Proteins in leaves of wild-type rice (Oryza sativa) inoculated with the blast fungus Magnaporthe oryzae (rows 1–291 of 2335)

Leaves of wild-type rice (cv. Nipponbare) were inoculated with Magnaporthe oryzae, the fungus that causes rice blast. Total protein was then extracted and measured by label-free data-independent acquisition mass spectrometry. Searches used only a rice protein database, so fungal proteins are not represented.

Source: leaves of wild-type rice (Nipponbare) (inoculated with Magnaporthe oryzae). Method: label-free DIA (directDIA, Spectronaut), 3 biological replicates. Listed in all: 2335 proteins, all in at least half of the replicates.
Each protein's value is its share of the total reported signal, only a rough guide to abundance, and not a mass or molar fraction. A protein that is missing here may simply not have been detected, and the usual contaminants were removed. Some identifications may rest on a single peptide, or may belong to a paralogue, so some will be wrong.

| Rank | Symbol | Protein | Abundance (%) | Found in |
| --- | --- | --- | --- | --- |
| 1 | FBA3 | Fructose-bisphosphate aldolase 3, cytoplasmic | 1.8 | 3/3 |
| 2 | REFA1 | Elongation factor 1-alpha | 1.8 | 3/3 |
| 3 | ALDP | Fructose-bisphosphate aldolase, chloroplastic | 1.6 | 3/3 |
| 4 | RCA | Ribulose bisphosphate carboxylase/oxygenase activase, chloroplastic | 1.5 | 3/3 |
| 5 | Os10g0478200 | Malate dehydrogenase, cytoplasmic | 1.1 | 3/3 |
| 6 | CATA | Catalase isozyme A | 0.95 | 3/3 |
| 7 | GAPC2 | Glyceraldehyde-3-phosphate dehydrogenase 2, cytosolic | 0.94 | 3/3 |
| 8 | PSBS1 | Photosystem II 22 kDa protein 1, chloroplastic | 0.9 | 3/3 |
| 9 | H2B.3/H2B.4/H2B.10/… | Histone H2B.3 | 0.84 | 3/3 |
| 10 | COMT | Flavone 3'-O-methyltransferase 1 | 0.82 | 3/3 |
| 11 | TPI | Triosephosphate isomerase, cytosolic | 0.81 | 3/3 |
| 12 | LOC_Os11g26850 | Adenosylhomocysteinase | 0.8 | 3/3 |
| 13 | Os02g0718900 | ADP,ATP carrier protein, mitochondrial | 0.78 | 3/3 |
| 14 | LOC_Os03g16920 | Heat shock cognate 70 kDa protein, putative, expressed | 0.75 | 3/3 |
| 15 | LOC_Os03g04410 | Aconitate hydratase | 0.71 | 3/3 |
| 16 | GLU | Ferredoxin-dependent glutamate synthase, chloroplastic | 0.65 | 3/3 |
| 17 | RBCS1 | Ribulose bisphosphate carboxylase small subunit, chloroplastic 2 | 0.64 | 3/3 |
| 18 | Os04g0650000 | Oryzain alpha chain | 0.62 | 3/3 |
| 19 | LOC_Os11g47760 | Heat shock cognate 70 kDa protein, putative, expressed | 0.61 | 3/3 |
| 20 | CAB1R | Chlorophyll a-b binding protein 1, chloroplastic | 0.61 | 3/3 |
| 21 | LOC_Os11g38260 | Harpin binding protein 1, putative, expressed | 0.6 | 3/3 |
| 22 | PIP2-7 | Probable aquaporin PIP2-7 | 0.58 | 3/3 |
| 23 | PETE | Plastocyanin, chloroplastic | 0.57 | 3/3 |
| 24 | MDAR4 | Monodehydroascorbate reductase 4, cytosolic | 0.56 | 3/3 |
| 25 | LOC_Os03g14450 | phosphopyruvate hydratase | 0.54 | 3/3 |
| 26 | GLYI-11 | Lactoylglutathione lyase | 0.54 | 3/3 |
| 27 | CATB | Catalase isozyme B | 0.53 | 3/3 |
| 28 | LOC_Os03g24820 | Expressed protein | 0.51 | 3/3 |
| 29 | Os12g0623900 | 5-methyltetrahydropteroyltriglutamate--homocysteine methyltransferase 1 | 0.5 | 3/3 |
| 30 | SODCP | Superoxide dismutase [Cu-Zn], chloroplastic | 0.5 | 3/3 |
| 31 | RCABP89 | Chlorophyll a-b binding protein, chloroplastic | 0.48 | 3/3 |
| 32 | LOC_Os03g09020 | Os03g0189600 protein | 0.47 | 3/3 |
| 33 | GAPC1 | Glyceraldehyde-3-phosphate dehydrogenase 1, cytosolic | 0.47 | 3/3 |
| 34 | RPS27AA | Ubiquitin-ribosomal protein eS31z fusion protein | 0.46 | 3/3 |
| 35 | Os02g0794700 | Leucine aminopeptidase 2, chloroplastic | 0.44 | 3/3 |
| 36 | SAM2 | S-adenosylmethionine synthase 2 | 0.43 | 3/3 |
| 37 | POX22.3 | Peroxidase 22.3 | 0.43 | 3/3 |
| 38 | CLPC2 | Chaperone protein ClpC2, chloroplastic | 0.42 | 3/3 |
| 39 | LOC_Os03g50480 | phosphoglucomutase (alpha-D-glucose-1,6-bisphosphate-dependent) | 0.42 | 3/3 |
| 40 | AT9 | Acyl transferase 9 | 0.42 | 3/3 |
| 41 | LOC_Os10g21290 | Cytochrome f | 0.42 | 3/3 |
| 42 | LOC_Os03g16860 | 70 kDa heat shock protein | 0.41 | 3/3 |
| 43 | LOC_Os03g03720 | Glyceraldehyde-3-phosphate dehydrogenase | 0.4 | 3/3 |
| 44 | Os01g0505400 | 2-hydroxyacyl-CoA lyase | 0.39 | 3/3 |
| 45 | BAS1 | 2-Cys peroxiredoxin BAS1, chloroplastic | 0.38 | 3/3 |
| 46 | Os03g0776000 | Glucose-6-phosphate isomerase, cytosolic A | 0.37 | 3/3 |
| 47 | Os08g0191100 | Putative aconitate hydratase, cytoplasmic | 0.36 | 3/3 |
| 48 | LOC_Os10g08930 | 40S ribosomal protein S20, putative, expressed | 0.35 | 3/3 |
| 49 | Os11g0148500 | Pyruvate kinase 1, cytosolic | 0.35 | 3/3 |
| 50 | MDAR3 | Monodehydroascorbate reductase 3, cytosolic | 0.34 | 3/3 |
| 51 | LOC_Os03g52840 | Serine hydroxymethyltransferase | 0.33 | 3/3 |
| 52 | LOC_Os12g33610 | Phenylalanine ammonia-lyase | 0.32 | 3/3 |
| 53 | CAD8C | Probable cinnamyl alcohol dehydrogenase 8C | 0.32 | 3/3 |
| 54 | LOC_Os03g55090 | Alpha-1,4 glucan phosphorylase | 0.32 | 3/3 |
| 55 | AGPS1 | Glucose-1-phosphate adenylyltransferase small subunit 1, chloroplastic/amyloplastic | 0.31 | 3/3 |
| 56 | Os03g0815200 | Probable methylenetetrahydrofolate reductase (NADH) | 0.31 | 3/3 |
| 57 | CAB2R | Chlorophyll a-b binding protein 2, chloroplastic | 0.31 | 3/3 |
| 58 | CEBIP | Chitin elicitor-binding protein | 0.3 | 3/3 |
| 59 | PIP1-2 | Probable aquaporin PIP1-2 | 0.3 | 3/3 |
| 60 | ASMT1 | Acetylserotonin O-methyltransferase 1 | 0.3 | 3/3 |
| 61 | AGPL2 | Glucose-1-phosphate adenylyltransferase large subunit 2, cytosolic | 0.29 | 3/3 |
| 62 | PSAH | Photosystem I reaction center subunit VI, chloroplastic | 0.29 | 3/3 |
| 63 | PAO | Pheophorbide a oxygenase, chloroplastic | 0.28 | 3/3 |
| 64 | GLN1-1 | Glutamine synthetase cytosolic isozyme 1-1 | 0.28 | 3/3 |
| 65 | PSBS2 | Photosystem II 22 kDa protein 2, chloroplastic | 0.28 | 3/3 |
| 66 | ACT1 | Actin-1 | 0.28 | 3/3 |
| 67 | LOC_Os12g06100 | Os12g0157200 protein | 0.27 | 3/3 |
| 68 | LOC_Os11g13890 | Chlorophyll a-b binding protein, chloroplastic | 0.27 | 3/3 |
| 69 | PBF1 | Proteasome subunit beta type-1 | 0.25 | 3/3 |
| 70 | GLN2 | Glutamine synthetase, chloroplastic | 0.24 | 3/3 |
| 71 | LOC_Os06g15990.1 | Aldehyde dehydrogenase | 0.24 | 3/3 |
| 72 | 4CL3 | 4-coumarate--CoA ligase 3 | 0.24 | 3/3 |
| 73 | BIP4 | Heat shock 70 kDa protein BIP4 | 0.24 | 3/3 |
| 74 | RPE | Ribulose-phosphate 3-epimerase, chloroplastic | 0.24 | 3/3 |
| 75 | LOC_Os10g21250 | photosystem I | 0.24 | 3/3 |
| 76 | LOC_Os10g25130 | Alanine aminotransferase 2 | 0.23 | 3/3 |
| 77 | SDH1 | Succinate dehydrogenase [ubiquinone] flavoprotein subunit, mitochondrial | 0.23 | 3/3 |
| 78 | LOC_Os12g38000 | 60S ribosomal protein L2 | 0.23 | 3/3 |
| 79 | GSA | Glutamate-1-semialdehyde 2,1-aminomutase, chloroplastic | 0.23 | 3/3 |
| 80 | RPS8 | Small ribosomal subunit protein eS8 | 0.23 | 3/3 |
| 81 | PAP2 | Probable plastid-lipid-associated protein 2, chloroplastic | 0.22 | 3/3 |
| 82 | Os01g0760600 | Aspartate aminotransferase, cytoplasmic | 0.22 | 3/3 |
| 83 | LOC_Os03g64210 | 60 kDa chaperonin alpha subunit | 0.22 | 3/3 |
| 84 | TIP2-2 | Probable aquaporin TIP2-2 | 0.22 | 3/3 |
| 85 | GDCSH | Glycine cleavage system H protein, mitochondrial | 0.22 | 3/3 |
| 86 | PLD1 | Phospholipase D alpha 1 | 0.21 | 3/3 |
| 87 | DPE2 | 4-alpha-glucanotransferase DPE2 | 0.21 | 3/3 |
| 88 | Os12g0104800 | Clathrin heavy chain 2 | 0.2 | 3/3 |
| 89 | ADH1 | Alcohol dehydrogenase 1 | 0.2 | 3/3 |
| 90 | LOC_Os03g56280 | Malate dehydrogenase | 0.2 | 3/3 |
| 91 | Os02g0146600 | Eukaryotic initiation factor 4A-3 | 0.2 | 3/3 |
| 92 | LOC_Os03g06200 | Phosphoserine aminotransferase | 0.2 | 3/3 |
| 93 | LOC_Os03g64020 | Expressed protein | 0.2 | 3/3 |
| 94 | CFBP1 | Fructose-1,6-bisphosphatase, cytosolic | 0.19 | 3/3 |
| 95 | LOC_Os11g26860 | glycine hydroxymethyltransferase | 0.19 | 3/3 |
| 96 | LOC_Os12g23200 | Photosystem I reaction center subunit XI, chloroplastic | 0.19 | 3/3 |
| 97 | Os09g0509200 | Pyruvate dehydrogenase E1 component subunit beta-2, mitochondrial | 0.19 | 3/3 |
| 98 | Os07g0442900 | CASP-like protein 1D1 | 0.18 | 3/3 |
| 99 | FTSH1 | ATP-dependent zinc metalloprotease FTSH 1, chloroplastic | 0.18 | 3/3 |
| 100 | LFNR2 | Ferredoxin--NADP reductase, leaf isozyme 2, chloroplastic | 0.18 | 3/3 |
| 101 | LOC_Os10g31780 | NAD dependent epimerase/dehydratase family protein, expressed | 0.18 | 3/3 |
| 102 | TPP2 | Tripeptidyl-peptidase 2 | 0.18 | 3/3 |
| 103 | Os02g0218200 | Aminopeptidase M1-A | 0.18 | 3/3 |
| 104 | RPS20 | Small ribosomal subunit protein uS10 | 0.17 | 3/3 |
| 105 | PDC2 | Pyruvate decarboxylase 2 | 0.17 | 3/3 |
| 106 | Os03g0267300 | Fructose-1,6-bisphosphatase, chloroplastic | 0.17 | 3/3 |
| 107 | MFP | Peroxisomal fatty acid beta-oxidation multifunctional protein | 0.17 | 3/3 |
| 108 | LOC_Os10g30580 | Cell division cycle protein 48, putative, expressed | 0.17 | 3/3 |
| 109 | NDKR | Nucleoside diphosphate kinase 1 | 0.16 | 3/3 |
| 110 | OAT | Ornithine aminotransferase, mitochondrial | 0.16 | 3/3 |
| 111 | LOC_Os03g09900 | Cytochrome b561 and DOMON domain-containing protein | 0.16 | 3/3 |
| 112 | ACT2 | Actin-2 | 0.16 | 3/3 |
| 113 | BIP1 | Heat shock 70 kDa protein BIP1 | 0.16 | 3/3 |
| 114 | FTSH2 | ATP-dependent zinc metalloprotease FTSH 2, chloroplastic | 0.16 | 3/3 |
| 115 | AGPS2 | Glucose-1-phosphate adenylyltransferase small subunit 2, chloroplastic/amyloplastic/cytosolic | 0.16 | 3/3 |
| 116 | LOC_Os03g50540 | NADH-ubiquinone oxidoreductase 75 kDa subunit, mitochondrial, putative, expressed | 0.16 | 3/3 |
| 117 | RAP | Aspartic proteinase | 0.16 | 3/3 |
| 118 | OPR4 | Putative 12-oxophytodienoate reductase 4 | 0.16 | 3/3 |
| 119 | UGD3 | UDP-glucose 6-dehydrogenase 3 | 0.16 | 3/3 |
| 120 | GLN1-2 | Glutamine synthetase cytosolic isozyme 1-2 | 0.15 | 3/3 |
| 121 | LOC_Os03g62420 | Expressed protein | 0.15 | 3/3 |
| 122 | Os03g0784700 | Ferredoxin--NADP reductase, root isozyme, chloroplastic | 0.15 | 3/3 |
| 123 | GME-2 | GDP-mannose 3,5-epimerase 2 | 0.15 | 3/3 |
| 124 | MSRA4 | Peptide methionine sulfoxide reductase A4, chloroplastic | 0.15 | 3/3 |
| 125 | COPT5.1 | Copper transporter 5.1 | 0.15 | 3/3 |
| 126 | Os01g0813400/ARF | ADP-ribosylation factor 1 | 0.15 | 3/3 |
| 127 | PRXIIC | Peroxiredoxin-2C | 0.15 | 3/3 |
| 128 | LOC_Os11g32260 | Alpha-mannosidase | 0.15 | 3/3 |
| 129 | LOC_Os03g53800 | Glycosyl hydrolase family 3 N terminal domain containing protein, expressed | 0.15 | 3/3 |
| 130 | VDAC2 | Mitochondrial outer membrane protein porin 2 | 0.15 | 3/3 |
| 131 | Os02g0532500 | Germin-like protein 2-4 | 0.14 | 3/3 |
| 132 | Os12g0615400 | 2-methyl-6-phytyl-1,4-hydroquinone methyltransferase 2, chloroplastic | 0.14 | 3/3 |
| 133 | APX2 | L-ascorbate peroxidase 2, cytosolic | 0.14 | 3/3 |
| 134 | LOC_Os12g17910 | 60 kDa chaperonin alpha subunit | 0.14 | 3/3 |
| 135 | LOC_Os10g22520 | Cellulase containing protein, expressed | 0.14 | 3/3 |
| 136 | SODCC2 | Superoxide dismutase [Cu-Zn] 2 | 0.14 | 3/3 |
| 137 | GAPC3 | Glyceraldehyde-3-phosphate dehydrogenase 3, cytosolic | 0.14 | 3/3 |
| 138 | LOC_Os10g39260 | Eukaryotic aspartyl protease family protein, expressed | 0.14 | 3/3 |
| 139 | LOC_Os11g33190 | F-box domain containing protein, expressed | 0.14 | 3/3 |
| 140 | LOC_Os12g01530 | Ferritin | 0.14 | 3/3 |
| 141 | LOC_Os10g28000 | glutathione-disulfide reductase | 0.14 | 3/3 |
| 142 | AT5 | Acyl transferase 5 | 0.13 | 3/3 |
| 143 | LOC_Os12g03470 | non-reducing end alpha-L-arabinofuranosidase | 0.13 | 3/3 |
| 144 | LOC_Os12g32240 | Eukaryotic translation initiation factor 5A | 0.13 | 3/3 |
| 145 | CAD2 | Cinnamyl alcohol dehydrogenase 2 | 0.13 | 3/3 |
| 146 | PRXIIE-2 | Peroxiredoxin-2E-2, chloroplastic | 0.13 | 3/3 |
| 147 | PAG1 | Proteasome subunit alpha type-3 | 0.13 | 3/3 |
| 148 | LOC_Os10g11140 | phosphoglucomutase (alpha-D-glucose-1,6-bisphosphate-dependent) | 0.13 | 3/3 |
| 149 | FRK1 | Fructokinase-1 | 0.13 | 3/3 |
| 150 | G6PGH2 | 6-phosphogluconate dehydrogenase, decarboxylating 2, chloroplastic | 0.13 | 3/3 |
| 151 | Os08g0536000 | Pyruvate dehydrogenase E1 component subunit beta-1, mitochondrial | 0.13 | 3/3 |
| 152 | LOC_Os11g06750 | Os11g0168200 protein | 0.13 | 3/3 |
| 153 | GER5 | Germin-like protein 8-14 | 0.13 | 3/3 |
| 154 | ZEP | Zeaxanthin epoxidase, chloroplastic | 0.13 | 3/3 |
| 155 | ACLB-1 | ATP-citrate synthase beta chain protein 1 | 0.13 | 3/3 |
| 156 | PAP3 | Probable plastid-lipid-associated protein 3, chloroplastic | 0.12 | 3/3 |
| 157 | PPT2 | Phosphoenolpyruvate/phosphate translocator 2, chloroplastic | 0.12 | 3/3 |
| 158 | LOC_Os10g38980 | Expressed protein | 0.12 | 2/3 |
| 159 | MS | Malate synthase | 0.12 | 3/3 |
| 160 | Os11g0484000 | Probable bifunctional methylthioribulose-1-phosphate dehydratase/enolase-phosphatase E1 | 0.12 | 3/3 |
| 161 | CYP76M7 | Ent-cassadiene C11-alpha-hydroxylase 1 | 0.12 | 3/3 |
| 162 | LOC_Os10g35010 | Chloroplast inner envelope protein, putative, expressed | 0.12 | 3/3 |
| 163 | SUS2 | Sucrose synthase 2 | 0.12 | 3/3 |
| 164 | LOC_Os11g02450 | Elongation factor P, putative, expressed | 0.12 | 3/3 |
| 165 | LOC_Os03g53270 | Stem-specific protein TSJT1, putative, expressed | 0.12 | 3/3 |
| 166 | SAM1 | S-adenosylmethionine synthase 1 | 0.12 | 3/3 |
| 167 | Os10g0415600 | Acylamino-acid-releasing enzyme 1 | 0.12 | 3/3 |
| 168 | Os01g0866200/H3 | Histone H3.2 | 0.12 | 3/3 |
| 169 | MSRA2-1 | Peptide methionine sulfoxide reductase A2-1 | 0.11 | 3/3 |
| 170 | CM-LOX2 | Probable lipoxygenase 8, chloroplastic | 0.11 | 3/3 |
| 171 | LOC_Os10g01134 | Os10g0101200 protein | 0.11 | 3/3 |
| 172 | LOC_Os11g07670 | Dirigent protein | 0.11 | 3/3 |
| 173 | Os03g0406200 | Elongation factor 1-delta 2 | 0.11 | 3/3 |
| 174 | LOC_Os10g31950 | acetyl-CoA C-acyltransferase | 0.11 | 3/3 |
| 175 | LOC_Os03g15050 | phosphoenolpyruvate carboxykinase (ATP) | 0.11 | 3/3 |
| 176 | Os03g0700700 | Probable linoleate 9S-lipoxygenase 4 | 0.11 | 3/3 |
| 177 | Os08g0562700 | Puromycin-sensitive aminopeptidase | 0.11 | 3/3 |
| 178 | PDX11 | Probable pyridoxal 5'-phosphate synthase subunit PDX1.1 | 0.11 | 3/3 |
| 179 | LOC_Os10g23120 | NAD(P)H-hydrate epimerase | 0.11 | 3/3 |
| 180 | Cht8 | Chitinase 8 | 0.11 | 3/3 |
| 181 | ISPG | 4-hydroxy-3-methylbut-2-en-1-yl diphosphate synthase (ferredoxin), chloroplastic | 0.11 | 3/3 |
| 182 | RACK1A | Small ribosomal subunit protein RACK1z | 0.11 | 3/3 |
| 183 | SG12 | Large ribosomal subunit protein uL16y | 0.11 | 3/3 |
| 184 | GME-1 | GDP-mannose 3,5-epimerase 1 | 0.1 | 3/3 |
| 185 | SODCC1 | Superoxide dismutase [Cu-Zn] 1 | 0.1 | 3/3 |
| 186 | ACT7 | Actin-7 | 0.1 | 3/3 |
| 187 | LOC_Os10g17280 | ATP synthase subunit gamma, mitochondrial | 0.1 | 3/3 |
| 188 | RAF1 | Rubisco accumulation factor 1, chloroplastic | 0.1 | 3/3 |
| 189 | GDH1 | Glutamate dehydrogenase 1, mitochondrial | 0.1 | 3/3 |
| 190 | RAN2 | GTP-binding nuclear protein Ran-2 | 0.1 | 3/3 |
| 191 | LOC_Os03g04590 | 60S ribosomal protein L23, putative, expressed | 0.1 | 3/3 |
| 192 | ACC2 | Acetyl-CoA carboxylase 2 | 0.1 | 3/3 |
| 193 | LOC_Os03g06230 | Expressed protein | 0.1 | 3/3 |
| 194 | PPT1 | Phosphoenolpyruvate/phosphate translocator 1, chloroplastic | 0.1 | 2/3 |
| 195 | G6PGH1 | 6-phosphogluconate dehydrogenase, decarboxylating 1 | 0.1 | 3/3 |
| 196 | DAHPS2 | Phospho-2-dehydro-3-deoxyheptonate aldolase 2, chloroplastic | 0.099 | 3/3 |
| 197 | CIN1 | Beta-fructofuranosidase, insoluble isoenzyme 1 | 0.099 | 3/3 |
| 198 | LOC_Os03g38000 | 30S ribosomal protein S3, chloroplastic | 0.098 | 3/3 |
| 199 | Os03g0405500 | Probable nucleoredoxin 1-1 | 0.098 | 3/3 |
| 200 | CYL1 | Cyclase-like protein 1 | 0.097 | 3/3 |
| 201 | Os07g0614500 | Elongation factor 1-delta 1 | 0.097 | 3/3 |
| 202 | Cht2 | Chitinase 2 | 0.097 | 3/3 |
| 203 | LOC_Os12g36850 | Os12g0555200 protein | 0.097 | 3/3 |
| 204 | MDAR5 | Monodehydroascorbate reductase 5, chlorplastic | 0.097 | 3/3 |
| 205 | HDH | Histidinol dehydrogenase, chloroplastic | 0.096 | 3/3 |
| 206 | LOC_Os03g11410 | mitochondrial processing peptidase | 0.095 | 3/3 |
| 207 | BADH2 | Betaine aldehyde dehydrogenase 2 | 0.095 | 3/3 |
| 208 | MSRB5 | Peptide methionine sulfoxide reductase B5 | 0.094 | 3/3 |
| 209 | Os02g0621700 | Succinate--CoA ligase [ADP-forming] subunit beta, mitochondrial | 0.094 | 3/3 |
| 210 | Os04g0656100 | Plasma membrane ATPase | 0.094 | 3/3 |
| 211 | CARB | Carbamoyl phosphate synthase arginine-specific large chain, chloroplastic | 0.094 | 3/3 |
| 212 | PAL | Phenylalanine ammonia-lyase | 0.093 | 3/3 |
| 213 | CAD1 | Probable cinnamyl alcohol dehydrogenase 1 | 0.093 | 3/3 |
| 214 | MST4 | Sugar transport protein MST4 | 0.093 | 3/3 |
| 215 | R40C1 | Ricin B-like lectin R40C1 | 0.091 | 3/3 |
| 216 | Os01g0681900 | Glutamate synthase 1 [NADH], chloroplastic | 0.09 | 3/3 |
| 217 | CHLP | Geranylgeranyl diphosphate reductase, chloroplastic | 0.09 | 3/3 |
| 218 | PRP19 | Pre-mRNA-processing factor 19 | 0.089 | 3/3 |
| 219 | Os03g0279400 | Arginine biosynthesis bifunctional protein ArgJ, chloroplastic | 0.089 | 3/3 |
| 220 | GRC2 | Glutathione reductase, cytosolic | 0.089 | 3/3 |
| 221 | LOC_Os12g03880 | 60S acidic ribosomal protein P0 | 0.088 | 3/3 |
| 222 | HXK6 | Hexokinase-6 | 0.088 | 3/3 |
| 223 | OEP24 | Outer envelope pore protein 24, chloroplastic | 0.088 | 3/3 |
| 224 | Os07g0577700 | Succinate--CoA ligase [ADP-forming] subunit alpha, mitochondrial | 0.088 | 3/3 |
| 225 | CAD8A | Probable cinnamyl alcohol dehydrogenase 8A | 0.087 | 3/3 |
| 226 | CBP31 | Serine carboxypeptidase-like | 0.087 | 3/3 |
| 227 | Os03g0693900/Os03g0694000 | Germin-like protein 3-5 | 0.086 | 3/3 |
| 228 | LOC_Os11g01154 | enoyl-[acyl-carrier-protein] reductase | 0.085 | 3/3 |
| 229 | VDAC5 | Mitochondrial outer membrane protein porin 5 | 0.085 | 3/3 |
| 230 | FRK2 | Fructokinase-2 | 0.084 | 3/3 |
| 231 | LOC_Os03g01190 | Probable quinone oxidoreductase | 0.084 | 3/3 |
| 232 | HGO | Homogentisate 1,2-dioxygenase | 0.084 | 3/3 |
| 233 | LOC_Os12g08830 | Os12g0190200 protein | 0.084 | 3/3 |
| 234 | TBP1 | 26S proteasome regulatory subunit 6A homolog | 0.083 | 3/3 |
| 235 | LOC_Os12g10580 | Ribulose bisphosphate carboxylase large chain | 0.083 | 3/3 |
| 236 | TIP1-2 | Probable aquaporin TIP1-2 | 0.083 | 3/3 |
| 237 | SPS1 | Probable sucrose-phosphate synthase 1 | 0.083 | 3/3 |
| 238 | CBP1 | Serine carboxypeptidase 1 | 0.082 | 3/3 |
| 239 | LOC_Os10g28120 | Chitinase 1, putative, expressed | 0.081 | 3/3 |
| 240 | LOC_Os11g06880 | 4-coumarate--CoA ligase | 0.08 | 3/3 |
| 241 | TUBB7 | Tubulin beta-7 chain | 0.08 | 3/3 |
| 242 | FAH | Fumarylacetoacetase | 0.08 | 3/3 |
| 243 | RPL11 | Large ribosomal subunit protein uL5 | 0.079 | 3/3 |
| 244 | SPP2 | Sucrose-phosphatase 2 | 0.079 | 3/3 |
| 245 | OSL2 | Gamma-aminobutyrate transaminase 1, mitochondrial | 0.078 | 3/3 |
| 246 | HXK5 | Hexokinase-5 | 0.078 | 3/3 |
| 247 | LOC_Os12g01520 | E1 ubiquitin-activating enzyme | 0.078 | 3/3 |
| 248 | LOC_Os03g51080 | Glutamate decarboxylase | 0.078 | 3/3 |
| 249 | LOC_Os12g14930 | ATP synthase protein MI25 | 0.078 | 3/3 |
| 250 | LOC_Os12g38640 | Expressed protein | 0.077 | 3/3 |
| 251 | LOC_Os03g63410 | Elongation factor Tu | 0.077 | 3/3 |
| 252 | RPS4 | Small ribosomal subunit protein eS4 | 0.077 | 3/3 |
| 253 | SPS4 | Probable sucrose-phosphate synthase 4 | 0.076 | 3/3 |
| 254 | LOC_Os12g36880 | Os12g0555500 protein | 0.076 | 3/3 |
| 255 | Os08g0548900 | Proteasome subunit alpha type-7-A | 0.076 | 3/3 |
| 256 | PAA1 | Proteasome subunit alpha type-6 | 0.076 | 3/3 |
| 257 | Os06g0143900 | Coatomer subunit beta'-1 | 0.076 | 3/3 |
| 258 | GEP | Probable glutamyl endopeptidase, chloroplastic | 0.075 | 3/3 |
| 259 | LOC_Os11g01510 | E1 ubiquitin-activating enzyme | 0.075 | 3/3 |
| 260 | LOC_Os03g57340 | DnaJ protein, putative, expressed | 0.075 | 3/3 |
| 261 | LOC_Os03g03020 | Large ribosomal subunit protein uL11c | 0.074 | 3/3 |
| 262 | ASMT2 | Acetylserotonin O-methyltransferase 2 | 0.074 | 3/3 |
| 263 | LOC_Os03g40180 | Ribosomal protein L15 | 0.074 | 3/3 |
| 264 | AGPL3 | Glucose-1-phosphate adenylyltransferase large subunit 3, chloroplastic/amyloplastic | 0.074 | 3/3 |
| 265 | LOC_Os03g60620 | Heat shock cognate 70 kDa protein 2, putative, expressed | 0.074 | 3/3 |
| 266 | Os06g0152100 | Profilin LP04 | 0.074 | 3/3 |
| 267 | FBA1 | Fructose-bisphosphate aldolase 1, cytoplasmic | 0.074 | 3/3 |
| 268 | LOC_Os12g07220 | Expressed protein | 0.073 | 3/3 |
| 269 | LOC_Os11g31540 | BRASSINOSTEROID INSENSITIVE 1-associated receptor kinase 1, putative, expressed | 0.072 | 3/3 |
| 270 | LOC_Os03g60820 | Sugar transporter family protein, putative, expressed | 0.072 | 3/3 |
| 271 | LOC_Os03g04220 | glutathione transferase | 0.071 | 3/3 |
| 272 | NSF | Vesicle-fusing ATPase | 0.071 | 3/3 |
| 273 | LOC_Os11g48110 | Phenylalanine ammonia-lyase | 0.071 | 3/3 |
| 274 | PDIL1-1 | Protein disulfide isomerase-like 1-1 | 0.071 | 3/3 |
| 275 | Os03g0790900 | Probable aldehyde oxidase 2 | 0.07 | 3/3 |
| 276 | LOC_Os11g06760 | Expressed protein | 0.07 | 3/3 |
| 277 | SPP1 | Probable sucrose-phosphatase 1 | 0.07 | 3/3 |
| 278 | RPT1A/RPT1B | 26S proteasome regulatory subunit 7A | 0.069 | 3/3 |
| 279 | LOC_Os12g05050 | Os12g0145100 protein | 0.068 | 3/3 |
| 280 | LOC_Os10g10244 | Alanine--tRNA ligase | 0.068 | 3/3 |
| 281 | RPN10 | 26S proteasome non-ATPase regulatory subunit 4 homolog | 0.068 | 3/3 |
| 282 | ENO1 | Enolase | 0.068 | 3/3 |
| 283 | Cht4 | Chitinase 4 | 0.068 | 3/3 |
| 284 | Os02g0815500 | Alcohol dehydrogenase class-3 | 0.068 | 3/3 |
| 285 | AGD2 | Probable LL-diaminopimelate aminotransferase, chloroplastic | 0.067 | 3/3 |
| 286 | PHT1-1 | Inorganic phosphate transporter 1-1 | 0.067 | 3/3 |
| 287 | LOC_Os11g24450 | 2-oxoglutarate/malate translocator (Clone OMT103), mitochondrial membrane-proso millet | 0.067 | 3/3 |
| 288 | Os05g0401100 | UPF0603 protein Os05g0401100, chloroplastic | 0.066 | 3/3 |
| 289 | Os06g0167600 | Proteasome subunit alpha type-4-2 | 0.066 | 3/3 |
| 290 | LOC_Os03g29460 | 60S ribosomal protein L27a-3, putative, expressed | 0.066 | 3/3 |
| 291 | LOC_Os10g41930 | Haloacid dehalogenase-like hydrolase family protein, putative, expressed | 0.066 | 3/3 |

Photosynthetic proteins sit lower here than is usual for a healthy leaf: the Rubisco small subunit is at about 0.6% and Rubisco activase at 1.5%. Cytosolic glycolytic enzymes such as fructose-bisphosphate aldolase 3, glyceraldehyde-3-phosphate dehydrogenase and triosephosphate isomerase lead the list, alongside elongation factor 1-alpha and catalase. Stress-related proteins including catalase B, chloroplast Cu-Zn superoxide dismutase, monodehydroascorbate reductase and the cysteine protease oryzain also rank high.